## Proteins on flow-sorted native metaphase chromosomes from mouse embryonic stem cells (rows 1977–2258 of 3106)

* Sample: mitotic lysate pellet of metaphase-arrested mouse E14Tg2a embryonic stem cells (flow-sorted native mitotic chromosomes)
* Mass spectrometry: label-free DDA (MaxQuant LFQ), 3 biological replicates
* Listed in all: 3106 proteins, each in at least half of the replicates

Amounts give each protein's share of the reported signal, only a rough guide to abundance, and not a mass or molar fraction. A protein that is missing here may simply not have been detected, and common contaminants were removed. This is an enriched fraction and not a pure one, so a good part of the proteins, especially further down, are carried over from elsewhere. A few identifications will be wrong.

rank	gene	abundance (ppm)	found in	usual location
1977	Srek1	12	3/3	nucleus
1978	Slirp	12	2/3	mitochondrion and nucleus
1979	Prxl2a	12	2/3	cytoplasm and secreted
1980	Sin3b	12	3/3	nucleus
1981	Atl3	12	3/3	endoplasmic reticulum
1982	Rlim	12	3/3	nucleus
1983	Ddx4	12	3/3	cytoplasm and perinuclear region
1984	Ttf1	12	3/3	nucleus and nucleolus
1985	Ago2	12	3/3	cytoplasm and p-body
1986	Cep44	12	3/3	cytoplasm and cytoskeleton
1987	Slc25a11	12	3/3	mitochondrion
1988	Fam193a	12	3/3	
1989	Fscn1	12	3/3	cytoplasm and cytosol
1990	Smc5	12	3/3	nucleus and chromosome
1991	Cnot9	12	3/3	nucleus and cytoplasm
1992	Map1s	12	3/3	nucleus and cytoplasm
1993	Ddx55	12	3/3	nucleus and nucleoplasm
1994	Slc12a7	12	3/3	cell membrane
1995	Phf11	12	3/3	nucleus
1996	Ube2v1	12	2/3	nucleus
1997	Prkcsh	12	3/3	endoplasmic reticulum
1998	Pak1ip1	11	3/3	nucleus and nucleolus
1999	Timm23	11	3/3	mitochondrion
2000	Anapc1	11	3/3	
2001	Xpo4	11	3/3	cytoplasm and nucleus
2002	Bach1	11	3/3	nucleus
2003	Mrps30	11	3/3	mitochondrion
2004	Tomm34	11	3/3	cytoplasm and mitochondrion
2005	Prkar2a	11	3/3	cytoplasm and cell membrane
2006	Mme	11	3/3	cell membrane
2007	Taf6l	11	3/3	nucleus
2008	Wtap	11	3/3	nucleus and nucleoplasm
2009	Haus8	11	3/3	cytoplasm and cytoskeleton
2010	Sptlc1	11	3/3	endoplasmic reticulum
2011	Tyms	11	3/3	nucleus and cytoplasm
2012	Mrps23	11	3/3	mitochondrion
2013	Ifitm3	11	2/3	cell membrane and late endosome membrane
2014	Cisd1	11	3/3	mitochondrion
2015	Gapvd1	11	3/3	membrane and endosome
2016	Prph	11	3/3	cytoplasm and cytoskeleton
2017	Nfe2l1	11	3/3	endoplasmic reticulum and nucleus
2018	Napa	11	3/3	cell membrane
2019	Snip1	11	3/3	nucleus
2020	Ecd	11	3/3	cytoplasm and nucleus
2021	Dtl	11	3/3	nucleus and cytoplasm
2022	Apoe	11	3/3	secreted and extracellular space
2023	Zfp2	11	3/3	nucleus
2024	Ipo11	11	3/3	cytoplasm and nucleus
2025	Scfd1	11	3/3	cytoplasm and endoplasmic reticulum
2026	Osbpl8	11	3/3	endoplasmic reticulum and nucleus
2027	Mrps35	11	3/3	mitochondrion
2028	Ipo4	11	3/3	cytoplasm and nucleus
2029	Stmn1	11	3/3	cytoplasm and cytoskeleton
2030	Psma4	11	2/3	cytoplasm and nucleus
2031	Hspa1a/Hspa1b	11	3/3	cytoplasm and nucleus
2032	Shcbp1	11	3/3	midbody and cytoplasm
2033	Eci1	11	2/3	mitochondrion
2034	Api5	11	3/3	nucleus and cytoplasm
2035	Cactin	11	3/3	nucleus and cytoplasm
2036	Hnrnph2	11	3/3	nucleus and nucleoplasm
2037	Lman1	11	3/3	endoplasmic reticulum and Golgi
2038	Ints12	11	3/3	nucleus
2039	Mrps5	11	3/3	mitochondrion
2040	Nup88	11	3/3	nucleus and nuclear pore complex
2041	Pbdc1	11	3/3	
2042	Rbis	11	3/3	nucleus and nucleolus
2043	Mpp1	11	2/3	cell membrane and cell projection
2044	Dennd2b	11	3/3	cytoplasm and cell cortex
2045	Zc2hc1a	11	3/3	
2046	Mycbp2	11	3/3	nucleus and cell projection
2047	Dnajc19	11	3/3	mitochondrion
2048	Taf7	11	3/3	nucleus
2049	Lrrc47	11	3/3	
2050	Ndufv2	11	3/3	mitochondrion
2051	G6pdx	11	3/3	cytoplasm and cytosol
2052	Prkra	11	3/3	cytoplasm and perinuclear region
2053	Cnot8	11	3/3	cytoplasm and nucleus
2054	Gpn3	11	3/3	
2055	Coro1b	11	2/3	cytoplasm and cytoskeleton
2056	Usp34	11	3/3	
2057	Nckap1	11	3/3	cell membrane and cell projection
2058	Phc1	11	3/3	nucleus
2059	Zbtb43	11	3/3	nucleus
2060	Lmtk2	11	3/3	membrane
2061	Mrps27	11	3/3	cytoplasm and mitochondrion
2062	Usp36	11	3/3	nucleus and nucleolus
2063	Glod4	11	3/3	mitochondrion
2064	Usf1	11	3/3	nucleus
2065	Dctn2	11	3/3	cytoplasm and cytoskeleton
2066	Znf451	11	3/3	nucleus and pml body
2067	Utp23	11	3/3	nucleus and nucleolus
2068	Smc6	11	3/3	nucleus and chromosome
2069	Ccdc160	11	3/3	
2070	Pih1d1	11	3/3	nucleus
2071	Golga2	11	3/3	Golgi and endoplasmic reticulum
2072	Kank2	11	3/3	cytoplasm and mitochondrion
2073	Coro2b	11	3/3	cytoplasm and cytoskeleton
2074	Psmd8	11	3/3	
2075	Top3b	11	3/3	
2076	Anapc5	11	3/3	nucleus and cytoplasm
2077	Cs	11	3/3	mitochondrion
2078	Ints4	11	3/3	nucleus and cytoplasm
2079	Septin1	11	3/3	cytoplasm and cytoskeleton
2080	Mrpl10	10	3/3	mitochondrion
2081	Arpc3	10	3/3	cytoplasm and cytoskeleton
2082	Asf1a	10	3/3	nucleus and chromosome
2083	Cep72	10	3/3	cytoplasm and cytoskeleton
2084	Fam32a	10	3/3	nucleus
2085	Ankrd11	10	3/3	nucleus
2086	Ermp1	10	3/3	endoplasmic reticulum
2087	Bag2	10	3/3	
2088	Anp32b	10	3/3	nucleus
2089	Nsmce2	10	3/3	nucleus and chromosome
2090	Junb	10	3/3	nucleus
2091	Zcchc10	10	2/3	
2092	Cbr1	10	3/3	cytoplasm
2093	Bcl7b	10	3/3	
2094	Zfp37	10	3/3	nucleus
2095	Hmgcs1	10	3/3	cytoplasm
2096	Tmed9	10	3/3	endoplasmic reticulum and Golgi
2097	Ctnnbl1	10	3/3	nucleus
2098	Tmem131	10	3/3	membrane
2099	Atp2b1	10	3/3	cell membrane and basolateral cell membrane
2100	Dtymk	10	3/3	
2101	Prdx3	10	3/3	mitochondrion and cytoplasm
2102	Arid2	10	3/3	nucleus
2103	Q5XFZ0	10	3/3	
2104	Raver1	10	3/3	nucleus and cytoplasm
2105	Fh	10	3/3	mitochondrion and cytoplasm
2106	Arhgap19	10	3/3	
2107	Eif2b4	10	3/3	cytoplasm and cytosol
2108	Sptlc2	10	3/3	endoplasmic reticulum
2109	Tinagl1	10	3/3	secreted
2110	Arl8b	10	2/3	late endosome membrane and lysosome
2111	Map7d1	10	3/3	cytoplasm and cytoskeleton
2112	Echs1	10	3/3	mitochondrion
2113	Psph	10	3/3	cytoplasm and cytosol
2114	Ctdspl2	10	3/3	
2115	Gnai3	10	3/3	cytoplasm and cell membrane
2116	Myo1d	10	3/3	cytoplasm and perikaryon
2117	Vti1b	10	3/3	early endosome membrane and late endosome membrane
2118	Pgd	10	3/3	cytoplasm
2119	Bcap29	10	3/3	endoplasmic reticulum
2120	Prune1	10	3/3	cytoplasm and nucleus
2121	Rpap1	10	3/3	nucleus
2122	Tnpo2	10	3/3	cytoplasm and nucleus
2123	Rab18	10	3/3	endoplasmic reticulum and Golgi
2124	Parl	10	3/3	mitochondrion and nucleus
2125	Polg2	10	2/3	mitochondrion
2126	Gjb5	10	2/3	cell membrane and cell junction
2127	Ldhb	10	3/3	cytoplasm and mitochondrion
2128	Cdc42bpg	10	3/3	cytoplasm
2129	Ca4	10	3/3	cell membrane
2130	Trmt1l	10	3/3	nucleus and nucleolus
2131	Ewsr1	10	3/3	nucleus and cytoplasm
2132	N4bp2l2	10	3/3	
2133	Atp1b3	10	2/3	apical cell membrane and basolateral cell membrane
2134	Shroom3	10	3/3	cell junction and adherens junction
2135	Nudt5	10	3/3	nucleus
2136	Tfpt	10	3/3	nucleus
2137	Adk	9.9	3/3	nucleus and cytoplasm
2138	Marcksl1	9.9	3/3	cytoplasm and cytoskeleton
2139	Ndufa5	9.9	3/3	mitochondrion
2140	Dcaf7	9.9	3/3	cytoplasm and nucleus
2141	Stmn2	9.9	3/3	cytoplasm and perinuclear region
2142	Poldip2	9.9	3/3	mitochondrion and nucleus
2143	Vps4b	9.9	3/3	late endosome membrane
2144	Slc7a3	9.9	3/3	cell membrane
2145	Sbno1	9.9	3/3	nucleus
2146	Hmga2	9.9	3/3	nucleus
2147	Spcs2	9.9	3/3	endoplasmic reticulum
2148	Park7	9.9	3/3	cell membrane and cytoplasm
2149	Eif4enif1	9.9	3/3	cytoplasm and nucleus
2150	Selenoh	9.8	3/3	
2151	Med19	9.8	3/3	nucleus
2152	Rnh1	9.8	3/3	cytoplasm and nucleus
2153	Esyt2	9.8	3/3	cell membrane and endoplasmic reticulum
2154	Bcat2	9.8	3/3	mitochondrion
2155	Lsm14a	9.8	3/3	cytoplasm and p-body
2156	Cotl1	9.8	3/3	cytoplasm and cytoskeleton
2157	Gls	9.8	3/3	mitochondrion and cytoplasm
2158	Psma2	9.8	3/3	cytoplasm and nucleus
2159	Map2k3	9.8	3/3	
2160	Xpot	9.7	3/3	nucleus and cytoplasm
2161	Trip6	9.7	3/3	cytoplasm and cytoskeleton
2162	Sarnp	9.7	3/3	nucleus
2163	Arhgef1	9.7	2/3	cytoplasm and membrane
2164	Aldh4a1	9.7	3/3	mitochondrion
2165	Clpb	9.7	3/3	mitochondrion
2166	Cenpo	9.7	3/3	nucleus and chromosome
2167	Psmb5	9.7	3/3	cytoplasm and nucleus
2168	Xpo7	9.7	3/3	cytoplasm and nucleus
2169	Rpusd4	9.7	3/3	mitochondrion and nucleus
2170	Slc4a7	9.7	3/3	basolateral cell membrane and apical cell membrane
2171	Sap30	9.7	3/3	nucleus
2172	Zgpat	9.6	3/3	nucleus
2173	Fkbp5	9.6	2/3	cytoplasm and nucleus
2174	Mynn	9.6	3/3	nucleus
2175	Gas2l3	9.6	3/3	cytoplasm and cytoskeleton
2176	Mtcl2	9.6	3/3	secreted and cytoplasm
2177	Bckdha	9.6	3/3	mitochondrion
2178	Cenpl	9.6	3/3	nucleus and chromosome
2179	Exosc9	9.6	3/3	cytoplasm and nucleus
2180	Slx4	9.6	3/3	nucleus
2181	Atp6v1f	9.6	3/3	cytoplasmic vesicle and secretory vesicle
2182	Ccdc18	9.6	3/3	cytoplasm and cytoskeleton
2183	Cenps	9.5	3/3	nucleus and chromosome
2184	Ankrd28	9.5	3/3	nucleus and nucleoplasm
2185	Armc6	9.5	3/3	
2186	Pdk3	9.5	3/3	mitochondrion
2187	Nrde2	9.5	3/3	nucleus and nucleolus
2188	Suv39h1	9.5	3/3	nucleus and nucleoplasm
2189	Gle1	9.5	3/3	nucleus and cytoplasm
2190	Camk2g	9.5	3/3	sarcoplasmic reticulum membrane
2191	Sf1	9.5	3/3	nucleus
2192	Scaf1	9.5	3/3	nucleus
2193	Zfp42	9.5	3/3	nucleus
2194	Hic2	9.5	3/3	nucleus
2195	Alg2	9.4	3/3	endoplasmic reticulum
2196	Gabpa	9.4	2/3	nucleus
2197	Lpcat1	9.4	3/3	endoplasmic reticulum and Golgi
2198	Ehd4	9.4	3/3	early endosome membrane and recycling endosome membrane
2199	Actr1b	9.4	3/3	cytoplasm and cytoskeleton
2200	Rala	9.4	3/3	cell membrane and cleavage furrow
2201	Apex1	9.4	3/3	nucleus and nucleolus
2202	Ncor1	9.4	3/3	nucleus
2203	Mapkap1	9.4	3/3	cell membrane and endoplasmic reticulum
2204	Ppp2r2a	9.4	3/3	
2205	Fkbp3	9.3	3/3	nucleus
2206	Ergic1	9.3	3/3	endoplasmic reticulum and Golgi
2207	Hint1	9.3	2/3	cytoplasm and nucleus
2208	Cpsf4	9.3	3/3	nucleus
2209	Fabp3	9.3	2/3	cytoplasm
2210	Scyl1	9.3	3/3	cytoplasm and cytoskeleton
2211	Piezo1	9.3	3/3	endoplasmic reticulum and cell membrane
2212	Nmnat1	9.3	3/3	nucleus and cytoplasm
2213	Plaur	9.3	3/3	cell membrane and secreted
2214	Gsdma/Gsdma2/Gsdma3	9.3	3/3	cytoplasm and perinuclear region
2215	Ptrh2	9.2	3/3	mitochondrion
2216	Ndc1	9.2	3/3	nucleus and nuclear pore complex
2217	Git1	9.2	3/3	cytoplasm and presynapse
2218	Nktr	9.2	3/3	cell membrane
2219	Ccna2	9.2	2/3	nucleus and cytoplasm
2220	Kmt2d	9.2	3/3	nucleus
2221	Ndufa13	9.2	3/3	mitochondrion and nucleus
2222	Cep162	9.2	3/3	cytoplasm and cytoskeleton
2223	Pex5	9.2	3/3	cytoplasm and cytosol
2224	Adgrl2	9.2	3/3	postsynaptic cell membrane
2225	Rnf214	9.1	3/3	
2226	Stxbp2	9.1	3/3	
2227	Gmppb	9.1	3/3	cytoplasm
2228	Acadl	9.1	3/3	mitochondrion
2229	Htra1	9.1	3/3	cell membrane and secreted
2230	Tsfm	9.1	3/3	mitochondrion
2231	Mrpl23	9.1	3/3	mitochondrion
2232	Fastkd5	9.1	3/3	mitochondrion
2233	Atp6ap2	9.1	3/3	endoplasmic reticulum and lysosome
2234	Plpbp	9	3/3	
2235	Snapc4	9	3/3	nucleus
2236	Qrich1	9	3/3	nucleus and cytoplasm
2237	Itpr3	9	2/3	endoplasmic reticulum and cytoplasmic vesicle
2238	Larp4b	9	3/3	cytoplasm and cytosol
2239	Cep128	9	3/3	cytoplasm and cytoskeleton
2240	Rbfox2	9	3/3	nucleus and cytoplasm
2241	Tars2	8.9	3/3	mitochondrion
2242	Cep135	8.9	3/3	cytoplasm and cytoskeleton
2243	Nefl	8.9	3/3	cell projection and axon
2244	Mrpl39	8.9	3/3	mitochondrion
2245	Loxl2	8.9	2/3	secreted and extracellular space
2246	Cgas	8.9	3/3	nucleus and chromosome
2247	Cyp51a1	8.9	3/3	endoplasmic reticulum and microsome membrane
2248	Bap1	8.9	3/3	cytoplasm and nucleus
2249	Tgs1	8.9	3/3	cytoplasm and nucleus
2250	Lgals3	8.9	3/3	cytoplasm and nucleus
2251	Nub1	8.8	3/3	nucleus
2252	Ube2m	8.8	3/3	
2253	Poc5	8.8	3/3	cytoplasm and cytoskeleton
2254	Eif2b1	8.8	3/3	cytoplasm and cytosol
2255	Wwp2	8.8	3/3	nucleus
2256	Syf2	8.8	3/3	nucleus
2257	Cep350	8.8	3/3	cytoplasm and cytoskeleton
2258	Arhgef7	8.7	3/3	cell junction and focal adhesion